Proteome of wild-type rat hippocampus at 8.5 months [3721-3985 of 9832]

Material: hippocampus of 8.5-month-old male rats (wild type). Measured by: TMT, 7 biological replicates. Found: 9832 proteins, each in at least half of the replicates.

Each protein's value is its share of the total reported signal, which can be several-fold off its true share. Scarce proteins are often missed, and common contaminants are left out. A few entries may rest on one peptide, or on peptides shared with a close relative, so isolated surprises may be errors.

Gene name	Protein id	Protein name	Amount (ppm)
Fetub	Q9QX79	Fetuin-B	44
Itpk1	D3ZQM7	Inositol-tetrakisphosphate 1-kinase	44
Micos10	B2RYW8	MICOS complex subunit Mic10	44
Aass	A2VCW9	Alpha-aminoadipic semialdehyde synthase, mitochondrial	44
Epb41	D3ZIP3	Protein 4.1	44
Huwe1	P51593	E3 ubiquitin-protein ligase HUWE1	44
Aacs	Q9JMI1	Acetoacetyl-CoA synthetase	44
Scaper	F1LRM0	S-phase cyclin A-associated protein in the ER	44
Sqstm1	O08623	Sequestosome-1	44
Ctsl	P07154	Procathepsin L	44
Txndc12	Q498E0	Thioredoxin domain-containing protein 12	44
Mrps23	D3ZIN7	Small ribosomal subunit protein mS23	44
Bckdk	Q00972	Branched-chain alpha-ketoacid dehydrogenase kinase	44
Smchd1	D4AAG8	Structural maintenance of chromosomes flexible hinge domain containing 1	44
Fgd4	O88387	FYVE, RhoGEF and PH domain-containing protein 4	44
Ankrd34a	Q5BJT1	Ankyrin repeat domain-containing protein 34A	44
Gnai3	P08753	Guanine nucleotide-binding protein G(i) subunit alpha-3	44
Pard3	Q9Z340	Partitioning defective 3 homolog	44
Edil3	F1M6P8	EGF-like repeat and discoidin I-like domain-containing protein 3	44
Trappc1	Q2KMM2	Trafficking protein particle complex subunit 1	44
Ssr1	Q4V7D1	Translocon-associated protein subunit alpha	44
Arhgap25	D3ZGL1	Rho GTPase activating protein 25	44
Samd9	A0A0G2JVW6	Sterile alpha motif domain containing 9	44
Gabrb3	A0A0G2K0J9		44
Cbr4	Q7TS56	3-oxoacyl-[acyl-carrier-protein] reductase	44
Pcdhgc3	A0A0G2K9D7		44
Mavs	Q66HG9	Mitochondrial antiviral-signaling protein	44
Hscb	D3ZME7	Iron-sulfur cluster co-chaperone protein HscB	44
Cdc37l1	A0A0G2JYM6	Hsp90 co-chaperone Cdc37-like 1	44
Gimap5	Q0R3W6	GIMAP5	44
Pik3r2	Q5FVS6		44
Srrm1	B2RYB3	Serine/arginine repetitive matrix protein 1	44
Rdh11	Q6TUD3	NADP-retinol dehydrogenase	43
Rgs6	A0A0G2JUG4	Regulator of G-protein signaling 6	43
Trmt1	A0A140UHW6	tRNA (guanine(26)-N(2))-dimethyltransferase	43
Trappc2l	B2RYU6	Trafficking protein particle complex subunit 2-like protein	43
Nup210	P11654	Nuclear pore membrane glycoprotein 210	43
Prrc2b	D3ZZ51	Proline-rich coiled-coil 2B	43
Myadm	Q05BA4	Myadm protein	43
Mcf2l	D4A7F3	Guanine nucleotide exchange factor DBS	43
Des	P48675	Desmin	43
Ppp2r2c	P97888	Serine/threonine-protein phosphatase 2A 55 kDa regulatory subunit B gamma isoform	43
Nup107	P52590	Nuclear pore complex protein Nup107	43
Cmtm4	D4A110	CKLF-like MARVEL transmembrane domain containing 4	43
Erap1	Q4KMA8	Aminopeptidase	43
Golga7	Q6AYQ1	Golgin subfamily A member 7	43
Ppp4r4	A0A0G2JV26	Protein phosphatase 4, regulatory subunit 4	43
Rfc4	B4F778	Replication factor C subunit 4	43
Tbc1d23	D4AAH9	TBC1 domain family member 23	43
Wdr54	D3ZX63	WD repeat domain 54	43
Hdhd3	B2RYT7		43
Cdh9	D3ZFQ5	Cadherin 9	43
Prrt1	Q6MG82	Proline-rich transmembrane protein 1	43
Ccdc85a	D3ZMD4	Coiled-coil domain containing 85A	43
Gatad2b	Q4V8E1	GATA zinc finger domain containing 2B	43
Smad2	O70436	Mothers against decapentaplegic homolog 2	43
Chmp6	D3ZDR2	Charged multivesicular body protein 6	43
Sec61a1	P61621	Protein transport protein Sec61 subunit alpha isoform 1	43
Cog3	Q5XHZ8	Conserved oligomeric Golgi complex subunit 3	43
Amot	A0A0G2JX94	Angiomotin	43
Tbl1xr1	D3ZNF4	F-box-like/WD repeat-containing protein TBL1XR1	42
Lama4	F1LTF8	Laminin subunit alpha-4	42
Snx32	F1LU14	Sorting nexin	42
Znfx1	F1LMA9	NFX1-type zinc finger-containing protein 1	42
Ccm2	A0A0G2JZF5	CCM2 scaffold protein	42
Mt-nd1	P03889	NADH-ubiquinone oxidoreductase chain 1	42
Pmfbp1	A0A0G2JTR6	Polyamine modulated factor 1 binding protein 1	42
Fbln1	D3ZQ25	Fibulin-1	42
Snrpg	B5DEP7	Small nuclear ribonucleoprotein G	42
Rmc1	Q5PPI8	Regulator of MON1-CCZ1 complex	42
Pcdh19	A0A0G2K8I5	Protocadherin-19	42
Cpox	Q3B7D0	Oxygen-dependent coproporphyrinogen-III oxidase, mitochondrial	42
Slitrk1	D3Z8D8	SLIT and NTRK-like family, member 1	42
Fbxl20	A0A0H2UI14		42
Focad	F1LU27	Focadhesin	42
Mrps25	Q4QR80	Small ribosomal subunit protein mS25	42
Map3k4	A0A0G2K3R1	Mitogen-activated protein kinase kinase kinase 4	42
Erlin1	B1WBY7	Erlin-1	42
Btf3	Q5U3Y8	Transcription factor BTF3	42
Pcsk1	P28840	Neuroendocrine convertase 1	42
Zfyve9	D3ZDC7	Zinc finger FYVE domain-containing protein	42
Bag4	F1M3K6		42
Sdc4	P34901	Syndecan-4	42
Fto	Q2A121	Alpha-ketoglutarate-dependent dioxygenase FTO	42
Rbm10	A0A0G2K3S6	RNA binding motif protein 10	42
Aup1	A1L134	Lipid droplet-regulating VLDL assembly factor AUP1	42
Rbm8a	Q27W01	RNA-binding protein 8A	42
Adnp	Q9JKL8	Activity-dependent neuroprotector homeobox protein	42
Otulin	B0BMY6	ubiquitinyl hydrolase 1	42
Osbpl9	F1LRE5	Oxysterol-binding protein	42
Gpm6b	A0A0G2JZB8	Glycoprotein m6b	42
Znrd2	D3ZG88	Zinc ribbon domain containing 2	42
Ipo11	M0R8E8		42
Zfp512	D3ZIF0	Zinc finger protein 512	42
Mrpl37	Q6AXT0	Large ribosomal subunit protein mL37	42
Kpna1	P83953	Importin subunit alpha-5	42
Sh2b1	M0R617	SH2B adaptor protein 1	42
Xrcc5	G3V817	X-ray repair cross-complementing protein 5	42
Lsm14a	A0A0G2JUK2	LSM14A mRNA processing body assembly factor	42
Jam2	F1M065		42
Ndufaf7	Q5XI79	Protein arginine methyltransferase NDUFAF7, mitochondrial	42
Crip1	P63255	Cysteine-rich protein 1	41
Paox	D3Z8W0		41
Htra1	Q9QZK5	Serine protease HTRA1	41
Tubb2b	Q3KRE8	Tubulin beta-2B chain	41
Poglut1	A0A140TAF7	Protein O-glucosyltransferase 1	41
Mast4	F1M4F3	non-specific serine/threonine protein kinase	41
Jakmip2	D3ZQE7	Janus kinase and microtubule interacting protein 2	41
Lig3	A0A096MKE9	DNA ligase	41
Timm21	Q5U2X7	Mitochondrial import inner membrane translocase subunit Tim21	41
Fnbp1l	Q2HWF0	Formin-binding protein 1-like	41
Tmem109	Q6AYQ4	Voltage-gated monoatomic cation channel TMEM109	41
C1qtnf4	F7EUJ8		41
Eml5	F1LSA8	EMAP like 5	41
Xpot	D3ZZ62		41
Dnajb12	Q5FVC4	DnaJ (Hsp40) homolog, subfamily B, member 12	41
Raf1	P11345	RAF proto-oncogene serine/threonine-protein kinase	41
Epg5	A0A0G2JZ84	Ectopic P-granules 5 autophagy tethering factor	41
Smarce1	Q56A18	SWI/SNF-related matrix-associated actin-dependent regulator of chromatin subfamily E member 1	41
Coq7	Q63619	NADPH-dependent 3-demethoxyubiquinone 3-hydroxylase, mitochondrial	41
Bltp2	F1LSX1	Ribosomal protein S6 kinase related	41
As3mt	Q8VHT6	Arsenite methyltransferase	41
Rgs10	P49806	Regulator of G-protein signaling 10	41
Tmcc1	D3ZH14	Transmembrane and coiled-coil domain family 1	41
Ptgds	P22057	Prostaglandin-H2 D-isomerase	41
Hsd17b8	Q6MGB5	(3R)-3-hydroxyacyl-CoA dehydrogenase	41
Pip4p1	Q5PPM8	Type 1 phosphatidylinositol 4,5-bisphosphate 4-phosphatase	41
Nagk	P81799	N-acetyl-D-glucosamine kinase	41
Ublcp1	Q5FWT7	Ubiquitin-like domain-containing CTD phosphatase 1	41
Abcc8	Q09429	ATP-binding cassette sub-family C member 8	41
Tomm7	D3ZMR1	Mitochondrial import receptor subunit TOM7 homolog	41
Ap3b1	A0A0G2JWD6		41
Ptgs2	P35355	Prostaglandin G/H synthase 2	41
LOC100911713	D3ZMS0		41
Ubash3b	F1LV21		41
Mvk	P17256	Mevalonate kinase	41
Arap1	F1LM60	Arf-GAP with Rho-GAP domain, ANK repeat and PH domain-containing protein 1	41
Ppat	P35433	Amidophosphoribosyltransferase	40
Snrpa	Q5U214	U1 small nuclear ribonucleoprotein A	40
Bicd2	Q712J3	Bicaudal D homolog 2 (Drosophila), isoform CRA_a	40
Rnf20	D3ZYQ9	E3 ubiquitin protein ligase	40
Ube2r2	B2RZ96	E2 ubiquitin-conjugating enzyme	40
Mrpl2	Q498T4	Large ribosomal subunit protein uL2m	40
Nup160	D3ZBL6	Nucleoporin 160	40
Grk6	A0A0G2K6E5	G protein-coupled receptor kinase	40
Luc7l	G3V9R0		40
Serinc1	Q7TNK0	Serine incorporator 1	40
Fn3k	D3ZZU8	protein-ribulosamine 3-kinase	40
Ogfod1	D4ACB4	Prolyl 3-hydroxylase OGFOD1	40
Iba57	D4ADG2	Iron-sulfur cluster assembly factor IBA57, mitochondrial	40
Dzank1	D4A039	Double zinc ribbon and ankyrin repeat-containing protein 1	40
Clcn7	P51799	H(+)/Cl(-) exchange transporter 7	40
Mib2	A0A140TAC8	RING-type E3 ubiquitin transferase	40
Alyref	D3ZXH7	Aly/REF export factor	40
Renbp	P51607	N-acylglucosamine 2-epimerase	40
Clec16a	A0A0G2KA14	C-type lectin domain containing 16A	40
Snf8	Q5RK19	Vacuolar-sorting protein SNF8	40
Thtpa	Q8CGV7	Thiamine-triphosphatase	40
Dpyd	O89000	Dihydropyrimidine dehydrogenase [NADP(+)]	40
Cpsf1	B5DEL2	Cleavage and polyadenylation specificity factor subunit 1	40
Zfyve19	Q499R6	Abscission/NoCut checkpoint regulator	40
Clec2l	Q0ZCA7	C-type lectin domain family 2 member L	40
Fam3c	A0A0G2JUB0	FAM3 metabolism regulating signaling molecule C	40
Kcnd3	A0A0G2JSN5	Potassium voltage-gated channel subfamily D member 3	40
Plbd2	Q4QQW8	Putative phospholipase B-like 2	40
Casp3	P55213	Caspase-3	40
Cdc23	F1LRQ6	Cell division cycle protein 23 homolog	40
Ip6k1	Q9ESM0	Inositol hexakisphosphate kinase 1	40
Sypl1	A0A0G2KA82		40
Daglb	A0A0U1RRW6	Diacylglycerol lipase-beta	40
Rbm15	M0R3Z8	RNA-binding protein 15	40
Fez1	P97577	Fasciculation and elongation protein zeta-1	40
Ap3s1	G3V9Y9	Adaptor related protein complex 3 subunit sigma 1	40
Smpd1	Q5XIA6	Sphingomyelin phosphodiesterase	40
Tmeff2	A0A0G2JZU6		40
Rit2	Q5BJQ5	GTP-binding protein Rit2	40
Samhd1	D3Z898	Deoxynucleoside triphosphate triphosphohydrolase SAMHD1	40
Kazn	Q5FWS6	Kazrin	40
Cnnm3	D4ACK7	Metal transporter	39
Stpg3	D3ZRE5	Sperm-tail PG-rich repeat containing 3	39
Srpk1	E9PTN4		39
Anapc1	F1M801	Anaphase promoting complex subunit 1	39
Crppa	Q5S6T3	D-ribitol-5-phosphate cytidylyltransferase	39
Rnf31	E9PU29	RBR-type E3 ubiquitin transferase	39
Cdc73	F2Z3T0	Parafibromin	39
Nsun2	D4A3S8	tRNA (cytosine(34)-C(5))-methyltransferase	39
Commd5	Q9ERR2	COMM domain-containing protein 5	39
Pja2	Q63364	E3 ubiquitin-protein ligase Praja-2	39
Gm2a	Q6IN37	GM2 ganglioside activator	39
Dguok	A0A0G2K478	Deoxyguanosine kinase	39
Bok	Q792S6	Bcl-2-related ovarian killer protein	39
Ybx1	Q3ZAV2	Y box binding protein 1	39
Maged1	Q9ES73	Melanoma-associated antigen D1	39
Cnnm2	Q5U2P1	Metal transporter CNNM2	39
Ythdc1	Q9QY02	YTH domain-containing protein 1	39
Gar1	A0A1W2Q680		39
Tbc1d10a	Q587K3	TBC1 domain family, member 10a	39
Dpy30	G3V946		39
Rig1	D4ADT5	RNA helicase	39
Fundc2	D3ZAQ0	FUN14 domain-containing protein 2	39
Dusp15	M0RD87	Dual specificity protein phosphatase 15	39
Usp54	A0A0G2JTN3	ubiquitinyl hydrolase 1	39
S100a1	P35467	Protein S100-A1	39
Stau2	Q68SB1	Double-stranded RNA-binding protein Staufen homolog 2	39
Mtrex	D4AE49	Exosome RNA helicase MTR4	39
Mmaa	D3ZNY3	Metabolism of cobalamin associated A	39
Msto1	D3ZMW3	Protein misato homolog 1	39
Zfp326	A0A0G2K9Y9	DBIRD complex subunit ZNF326	39
Astn2	A0A0G2JYU3	Astrotactin-2	39
Thoc2	F1M0V4	THO complex subunit 2	39
Yars2	Q5I0L3	Tyrosine--tRNA ligase, mitochondrial	39
Armc9	A1A5P5	LisH domain-containing protein ARMC9	39
Dkk3	B1H219	Dickkopf-related protein 3	38
Nt5c1a	D3ZVD3	5'-nucleotidase, cytosolic IA	38
Ascc3	A0A0A0MY43		38
Unc45a	Q32PZ3	Protein unc-45 homolog A	38
Ptrh2	Q5XI86		38
Uba52	P62986	Ubiquitin-ribosomal protein eL40 fusion protein	38
Tpmt	A0A0G2K2B6	Thiopurine S-methyltransferase	38
Atg16l1	D3ZFK6	Autophagy-related protein 16-1	38
Slc25a13	F1LZW6	Electrogenic aspartate/glutamate antiporter SLC25A13, mitochondrial	38
Zmym3	E9PTE5	Zinc finger MYM-type containing 3	38
Snx16	P57769	Sorting nexin-16	38
Ptpn12	G3V7Q4	Tyrosine-protein phosphatase non-receptor type 12	38
Kcnj3	P63251	G protein-activated inward rectifier potassium channel 1	38
Lsm6	D3ZG07	U6 snRNA-associated Sm-like protein LSm6	38
Commd7	Q499V0	COMM domain containing 7	38
Mrpl39	M0R6J0	Large ribosomal subunit protein mL39	38
Stmn2	P21818	Stathmin-2	38
Rfk	Q6AYA7		38
Cbln1	P63182	Cerebellin-1	38
Pds5a	A4L9P7	Sister chromatid cohesion protein PDS5 homolog A	38
Tma7	D3ZZW2	Translation machinery associated 7 homolog	38
Isca2	D4A4L5	Iron-sulfur cluster assembly 2	38
Bod1l1	M0RC54	Biorientation of chromosomes in cell division 1-like 1	38
Xkr4	Q5GH59	XK-related protein 4	38
Ppox	D3ZVN7	Amine oxidase	38
Anp32b	Q9EST6	Acidic leucine-rich nuclear phosphoprotein 32 family member B	38
Vkorc1l1	Q6TEK3	Vitamin K epoxide reductase complex subunit 1-like protein 1	38
Cux2	F1M048	Homeobox protein cut-like	38
Dcun1d3	Q4V8B2	DCN1-like protein 3	38
Gns	Q32KJ5	N-acetylglucosamine-6-sulfatase	37
Rhof	D3ZRB3	Ras homolog family member F, filopodia associated	37
Rac3	M0R5T4	Rac family small GTPase 3	37
Pde1c	A0A0G2KAI1		37
Iglon5	F1LVR0	IgLON family member 5	37
Ubap2	A0A0U1RRQ3	Ubiquitin-associated protein 2	37
Fhip1b	Q66H54	FHF complex subunit HOOK-interacting protein 1B	37
Chrm4	G3V894	Muscarinic acetylcholine receptor	37
Tango2	D3ZY86	Transport and golgi organization 2 homolog	37
Tamalin	Q8R4T5	General receptor for phosphoinositides 1-associated scaffold protein	37
Wwc1	F1M6U0	WW and C2 domain containing 1	37
Cox17	Q76MV3	Cytochrome c oxidase copper chaperone	37
Pex3	Q9JJK4	Peroxisomal biogenesis factor 3	37
Anks1a	D4AC12	Ankyrin repeat and SAM domain-containing protein 1A	37
Emc3	Q5U2V8	ER membrane protein complex subunit 3	37
Ntpcr	D4A478	Nucleoside-triphosphatase, cancer-related	37
Gde1	Q9JL55	Glycerophosphodiester phosphodiesterase 1	37
Eif2b1	Q64270	Translation initiation factor eIF2B subunit alpha	37
Abcb9	Q9QYJ4	ABC-type oligopeptide transporter ABCB9	37
Unc5a	A0A0G2JZN2	Netrin receptor UNC5	37
Prmt3	A0A0G2JW52	type I protein arginine methyltransferase	37
Selenow	P63301	Selenoprotein W	37
Gng10	Q3KRE3	Guanine nucleotide-binding protein subunit gamma	37
Borcs5	B1H257	BLOC-1-related complex subunit 5	37